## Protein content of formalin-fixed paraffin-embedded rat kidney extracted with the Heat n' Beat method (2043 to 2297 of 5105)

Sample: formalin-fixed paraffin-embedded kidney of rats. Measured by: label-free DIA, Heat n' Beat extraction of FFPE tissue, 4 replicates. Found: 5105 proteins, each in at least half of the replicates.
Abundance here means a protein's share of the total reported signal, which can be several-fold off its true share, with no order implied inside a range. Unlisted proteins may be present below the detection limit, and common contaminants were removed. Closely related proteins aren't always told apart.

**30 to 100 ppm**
gene,accession,description
Abi1,Q9QZM5,Abl interactor 1
Ablim1,A0A8I6A592,Actin-binding LIM protein 1
Actl6a,Q4KM87,Actin-like protein 6A
Actr10,A0A8I6GBD2,Actin related protein 10
Adsl,A0A8I5ZTN5,Adenylosuccinate lyase
Adss1,M0R629,Adenylosuccinate synthetase isozyme 1
Agl,D4AEH9,Glycogen debranching enzyme
Akap4,F1LMR8,A-kinase anchoring protein 4
Akr1b10,Q6AY99,aldose reductase
Anp32e,Q5XIE0,Acidic leucine-rich nuclear phosphoprotein 32 family member E
Ap2s1,P62744,AP-2 complex subunit sigma
Ap3d1,A0A8I6AM24,AP-3 complex subunit delta-1
Api5,B1WC49,Apoptosis inhibitor 5
Arfgef2,Q7TSU1,Brefeldin A-inhibited guanine nucleotide-exchange protein 2
Arhgap17,D4AAV4,Rho GTPase-activating protein 17
Arl6ip5,Q9ES40,PRA1 family protein 3
Arpin,D4A1B2,Arpin
Arrb1,A0A8I6G7K6,Beta-arrestin-1
Atp13a1,G3V7I3,Endoplasmic reticulum transmembrane helix translocase
Atp2b4,Q64542,Plasma membrane calcium-transporting ATPase 4
Atp6v0a1,P25286,V-type proton ATPase 116 kDa subunit a 1
Atp6v1g3,D3ZTZ4,V-type proton ATPase subunit G
Atxn10,Q9ER24,Ataxin-10
Babam1,Q5XIJ6,BRISC and BRCA1-A complex member 1
Bax,G3V8T9,Apoptosis regulator BAX
Bloc1s3,D4A3V6,Biogenesis of lysosome-related organelles complex 1 subunit 3
Cad,D4A8A0,Multifunctional protein CAD
Camk2d,P15791,Calcium/calmodulin-dependent protein kinase type II subunit delta
Cast,A0A8I6GK55,Calpastatin
Cavin2,Q66H98,Caveolae-associated protein 2
Ccdc22,P86182,Coiled-coil domain-containing protein 22
Ccdc6,D4AEK9,Coiled-coil domain containing 6
Ccs,A0A0G2JSZ9,Superoxide dismutase copper chaperone
Cdc42bpb,Q7TT49,Serine/threonine-protein kinase MRCK beta
Cdk1,P39951,Cyclin-dependent kinase 1
Celf1,Q4QQT3,CUGBP Elav-like family member 1
Cers2,G3V8V4,Ceramide synthase 2
Cfh,G3V9R2,Complement factor H
Ciapin1,Q5XID1,Anamorsin
Cirbp,P60825,Cold-inducible RNA-binding protein
Cnn2,D3ZRX9,Calponin
Cnot1,A0A8I6AG10,CCR4-NOT transcription complex subunit 1
Comtd1,D3ZM21,Catechol-O-methyltransferase domain containing 1
Cops2,P61203,COP9 signalosome complex subunit 2
Coq6,Q68FU7,"Ubiquinone biosynthesis monooxygenase COQ6, mitochondrial"
Creg1,B2GUX7,Cellular repressor of E1A-stimulated genes 1
Crip1,P63255,Cysteine-rich protein 1
Crkl,Q5U2U2,Crk-like protein
Crocc,A0A8I5ZM97,"Ciliary rootlet coiled-coil, rootletin"
Csk,P32577,Tyrosine-protein kinase CSK
Csnk1a1,D3ZRE3,non-specific serine/threonine protein kinase
Csnk1g1,Q62761,Casein kinase I isoform gamma-1
Csnk2a1,P19139,Casein kinase II subunit alpha
Cstf2,A0A8J8XR33,Cleavage stimulation factor subunit 2
Cul1,A0A8I5Y0H0,Cullin-1
Czib,Q498R7,CXXC motif containing zinc binding protein
Dctn3,A0A8I6ACK1,Dynactin 3-like 1
Diaph1,F1M775,Protein diaphanous homolog 1
Dnah8,F1MAM6,"Dynein, axonemal, heavy chain 8"
Ece1,P42893,Endothelin-converting enzyme 1
Edf1,P69736,Endothelial differentiation-related factor 1
Ehd3,Q8R491,EH domain-containing protein 3
Eif1a,Q6VV72,Eukaryotic translation initiation factor 1A
Eif5,Q07205,Eukaryotic translation initiation factor 5
Eloc,P83941,Elongin-C
Emc1,D4A994,ER membrane protein complex subunit 1
Emc7,D3ZQL1,Endoplasmic reticulum membrane protein complex subunit 7
Eng,A0A8I6GL08,Endoglin
ENSRNOG00000066901,A0A8I6A2W1,Histone H2B
Eps15l1,A0A8I6A726,Epidermal growth factor receptor substrate 15-like 1
Erap1,Q9JJ22,Endoplasmic reticulum aminopeptidase 1
Ermp1,Q6UPR8,Endoplasmic reticulum metallopeptidase 1
Esyt1,A0A0G2JXJ7,Extended synaptotagmin-1
Exoc2,O54921,Exocyst complex component 2
Exoc4,Q62824,Exocyst complex component 4
Exoc6,O54923,Exocyst complex component 6
Faf1,Q924K2,FAS-associated factor 1
Faf2,Q5BK32,FAS-associated factor 2
Fam234a,Q5M7W6,Protein FAM234A
Fbln1,A0A8I6AAN5,Fibulin-1
Fdps,P05369,Farnesyl pyrophosphate synthase
Fkbp8,Q3B7U9,Peptidyl-prolyl cis-trans isomerase FKBP8
Fscn1,A0A8I6AK10,Fascin
Fxn,M0RAK4,"Frataxin, mitochondrial"
G6pc1,A0A8L2R069,
Gaa,Q6P7A9,Lysosomal alpha-glucosidase
Galnt2,A0A0G2JU25,Polypeptide N-acetylgalactosaminyltransferase
Gapdhl6,Q498M9,glyceraldehyde-3-phosphate dehydrogenase (phosphorylating)
Gart,G3V918,Trifunctional purine biosynthetic protein adenosine-3
Gca,D3ZYI0,Grancalcin
Gcat,A0A0G2K2Q2,Glycine C-acetyltransferase
Gde1,Q9JL55,Glycerophosphodiester phosphodiesterase 1
Ghitm,Q5XIA8,Growth hormone-inducible transmembrane protein
Glrx5,D4ADD7,"Glutaredoxin-related protein 5, mitochondrial"
Gnmt,P13255,Glycine N-methyltransferase
Gorasp2,A0A0G2K3Q2,Golgi reassembly stacking protein 2
Gsta6,Q6AXY0,Glutathione S-transferase A6
Gyg1,O08730,Glycogenin-1
Hba-a3,Q63910,"Hemoglobin alpha, adult chain 3"
Hdgfl3,Q923W4,Hepatoma-derived growth factor-related protein 3
Herc4,Q5PQN1,Probable E3 ubiquitin-protein ligase HERC4
Hgs,Q9JJ50,Hepatocyte growth factor-regulated tyrosine kinase substrate
Hint3,Q8K3P7,Adenosine 5'-monophosphoramidase HINT3
Hrg,Q99PS8,Histidine-rich glycoprotein
Hsdl1,Q4V8B7,Inactive hydroxysteroid dehydrogenase-like protein 1
Hspa12b,D3ZVM5,Heat shock protein family A (Hsp70) member 12B
Hspa4l,F7F2F3,Heat shock 70 kDa protein 4L
ifitm3,P26376,Interferon-induced transmembrane protein 3
Igf2r,A0A8I6AI55,Insulin-like growth factor 2 receptor
Igtp,A0A8I5ZSB0,Interferon gamma induced GTPase
Ilf2,B2RZC6,Interleukin enhancer-binding factor 2
Ipo7,D4AE96,Importin 7
Itih4,Q5EBC0,Inter-alpha-trypsin inhibitor heavy chain 4
Jup,Q6P0K8,Junction plakoglobin
Kpna6,A0A0G2JZS1,Importin subunit alpha
Krt18,Q5BJY9,"Keratin, type I cytoskeletal 18"
Kyat3,Q58FK9,Kynurenine--oxoglutarate transaminase 3
Kynu,P70712,Kynureninase
Lima1,F1LR10,LIM domain and actin-binding protein 1
Limch1,A0A8I6AJT8,LIM and calponin homology domains 1
Lims1,A0A8I5ZKY9,LIM and senescent cell antigen-like-containing domain protein
LOC100361008,A0A8I6A0L0,"Cytochrome c oxidase subunit 5A, mitochondrial"
Lrch4,A0A8I6GJI5,Leucine-rich repeat and calponin homology domain-containing protein 4
Lrp1,G3V928,Prolow-density lipoprotein receptor-related protein 1
Lsm3,D4A7U6,U6 snRNA-associated Sm-like protein LSm3
Lsm7,A0A8I5ZMR4,U6 snRNA-associated Sm-like protein LSm7
Lsm8,B2RZB6,
Lsp1,A0A8I5ZYW3,Lymphocyte-specific protein 1
Man2c1,A0A0G2JWT2,Alpha-mannosidase 2C1
Maoa,P21396,Amine oxidase [flavin-containing] A
Mfsd4b,Q80T22,Sodium-dependent glucose transporter 1
Mgst3,A0A8I6AAX9,
Mrc2,Q4TU93,C-type mannose receptor 2
Mrpl1,D3ZFE9,Large ribosomal subunit protein uL1m
Mrpl14,A0A8I5Y1W9,Large ribosomal subunit protein uL14m
Mrpl22,P0C2C0,Large ribosomal subunit protein uL22m
Mrpl23,Q63750,Large ribosomal subunit protein uL23m
Mrpl37,Q6AXT0,Large ribosomal subunit protein mL37
Mrpl43,D3ZXF8,Large ribosomal subunit protein mL43
Mrpl44,Q4G067,
Mrpl9,Q641X9,Large ribosomal subunit protein bL9m
Mrps14,A0A8I6AMX3,
Mrps2,D3ZY44,Mitochondrial ribosomal protein S2
Mrps22,Q0D2L2,Mitochondrial ribosomal protein S22
Mrps34,D4ABM5,SplA/ryanodine receptor domain and SOCS box containing 3
Mtap,A0A0G2K583,S-methyl-5'-thioadenosine phosphorylase
Mtmr9,Q5XIN4,
Mtx1,A0A0G2JU49,Metaxin-1
Myo1b,Q05096,Unconventional myosin-Ib
Myo5a,A0A0G2K4Y7,
Myo7a,A0A8I5ZWB0,Myosin VIIA
Myo7b,A0A0G2K3A7,Unconventional myosin-VIIb
Nae1,A0A8I6A0P5,NEDD8-activating enzyme E1 regulatory subunit
Napg,A0A0G2K350,Gamma-soluble NSF attachment protein
Ndufaf3,O08776,NADH dehydrogenase [ubiquinone] 1 alpha subcomplex assembly factor 3
Nedd4l,A0A8I6A4L5,E3 ubiquitin-protein ligase NEDD4-like
Nenf,Q6IUR5,Neudesin
Ngly1,Q5XI55,Peptide-N(4)-(N-acetyl-beta-glucosaminyl)asparagine amidase
Nhlrc3,A0A8I5ZKD4,
Nmt1,A0A8I6B635,Glycylpeptide N-tetradecanoyltransferase
Nop58,Q9QZ86,Nucleolar protein 58
Nudcd2,Q5M823,NudC domain-containing protein 2
Numa1,A0A8I6AMK5,Nuclear mitotic apparatus protein 1
Oga,Q8VIJ5,Protein O-GlcNAcase
Pak2,Q64303,Serine/threonine-protein kinase PAK 2
Palm3,D4A1J3,Paralemmin 3
Papss2,A0A0G2K950,
Parva,A0A8I6AF55,
Pdk3,B5DFI9,
Pdxdc1,A0A1W2Q6L1,Pyridoxal-dependent decarboxylase domain-containing protein 1
Pfn3,M0RCP6,Profilin-3
Pnkp,A0A8I6AJP5,Polynucleotide kinase 3'-phosphatase
Ppa1,F7EPH4,inorganic diphosphatase
Ppif,P29117,"Peptidyl-prolyl cis-trans isomerase F, mitochondrial"
Ppm1b,P35815,Protein phosphatase 1B
Ppm1f,Q9WVR7,Protein phosphatase 1F
Ppm1k,A6K136,Protein phosphatase Mn(2+)-dependent 1K
Ppox,D3ZVN7,Amine oxidase
Ppp2r2a,P36876,Serine/threonine-protein phosphatase 2A 55 kDa regulatory subunit B alpha isoform
Preb,Q9WTV0,Guanine nucleotide-exchange factor SEC12
Prep,O70196,Prolyl endopeptidase
Ptgr1,P97584,Prostaglandin reductase 1
Ptpn1,P20417,Tyrosine-protein phosphatase non-receptor type 1
Ptpn6,A0A0G2K064,Tyrosine-protein phosphatase non-receptor type
Ptrh2,Q5XI86,
Rab11fip5,A0A0G2K1W1,Rab11 family-interacting protein 5
Rab23,D3ZRM5,Ras-related protein Rab-23
Rab29,Q63481,Ras-related protein Rab-7L1
Rab9a,Q99P75,Ras-related protein Rab-9A
Rabl6,D3ZKQ4,"RAB, member RAS oncogene family-like 6"
Rangap1,A0A0G2K5R3,Ran GTPase-activating protein 1
Rbbp9,O88350,Serine hydrolase RBBP9
Rhog,Q32PX6,Rho-related GTP-binding protein RhoG
Rufy1,F1LR42,RUN and FYVE domain-containing protein 1
Ryr1,V9GZ83,Ryanodine receptor 1
S100a10,P05943,Protein S100-A10
Sap18,G3V7F6,Histone deacetylase complex subunit SAP18
Sdhc,A0A8I5Y7P2,"Succinate dehydrogenase cytochrome b560 subunit, mitochondrial"
Selenoo,A0A0G2K1N9,
Septin14,A0A1W2Q660,Septin 14
Septin8,A0A0G2K7G7,Septin
Serpinb9,Q6AYF8,
Serpinf2,A0A8I6AQI7,Serpin family F member 2
Sf3a2,Q6AXT8,Splicing factor 3A subunit 2
Sf3a3,Q4KLI7,"Splicing factor 3a, subunit 3"
Sf3b4,Q6AYL5,Splicing factor 3B subunit 4
Sf3b5,D4A5T1,Splicing factor 3B subunit 5
Sh3bgrl2,A0A0G2K8I0,SH3 domain-binding glutamic acid-rich-like protein
Sh3gl1,O35964,Endophilin-A2
Slc16a7,Q63344,Monocarboxylate transporter 2
Slc17a3,A0A0G2JX26,Solute carrier family 17 member 3
Slc26a1,P45380,Sulfate anion transporter 1
Slc43a2,A0A8I6AUR9,Large neutral amino acids transporter small subunit 4
Slk,O08815,STE20-like serine/threonine-protein kinase
Sltm,A0A0G2K904,SAFB-like transcription modulator
Smap1,A0A8I6A771,Small ArfGAP 1
Smap2,A0A0G2K9N0,
Smarcc2,A0A8I6A5E1,
Snx18,D3ZZ38,Sorting nexin
Spag9,A0A8I5Y1R0,Sperm associated antigen 9
Spon1,Q3B7D6,Spondin-1
Srp54,Q6AYB5,Signal recognition particle subunit SRP54
Srp9,D4A511,Signal recognition particle 9 kDa protein
Ssbp1,P28042,"Single-stranded DNA-binding protein, mitochondrial"
Stk25,A0A8I5ZQ80,non-specific serine/threonine protein kinase
Stk39,O88506,STE20/SPS1-related proline-alanine-rich protein kinase
Sugt1,B0BN85,Protein SGT1 homolog
Tars2,Q68FW7,"Threonine--tRNA ligase, mitochondrial"
Tbcd,F1M1D5,Tubulin-specific chaperone D
Tbcel,A0A8L2QRT5,Tubulin-specific chaperone cofactor E-like protein
Tfam,Q91ZW1,"Transcription factor A, mitochondrial"
Tial1,A0A8I6GIU6,Tia1 cytotoxic granule-associated RNA binding protein-like 1
Timm8b,P62078,Mitochondrial import inner membrane translocase subunit Tim8 B
Tjp2,A0A8J8Y4W9,Tight junction protein 2
Tmem184a,Q4QQS1,Transmembrane protein 184A
Tnfaip8,D4A9G3,Tumor necrosis factor alpha-induced protein 8
Tnpo1,A0A8I6AG33,Transportin-1
Topbp1,A0A8I6GFZ6,DNA topoisomerase II binding protein 1
Tra2a,A0A8I5ZXL0,Transformer 2 alpha
Tspan8,A0A8I5Y9E0,
Tubb1,M0R8B6,Tubulin beta chain
Txndc12,Q498E0,Thioredoxin domain-containing protein 12
Uba2,A0A8I6A3Z5,SUMO-activating enzyme subunit 2
Ubap2l,A0A8I5ZUK2,Ubiquitin associated protein 2-like
Ubqln4,D4A3P1,Ubiquilin-4
Ubr4,Q2TL32,E3 ubiquitin-protein ligase UBR4
Ufd1,Q9ES53,Ubiquitin recognition factor in ER-associated degradation protein 1
Ufl1,B2GV24,E3 UFM1-protein ligase 1
Ugt2b15,P36511,UDP-glucuronosyltransferase 2B15
Unc119,Q62885,Protein unc-119 homolog A
Wbp2,G3V721,WW domain binding protein 2
Xpnpep3,B5DEQ3,Xaa-Pro aminopeptidase 3
Xpo7,A0A0G2JWA3,Exportin 7
Yes1,Q99PW1,
Znrd2,D3ZG88,Zinc ribbon domain containing 2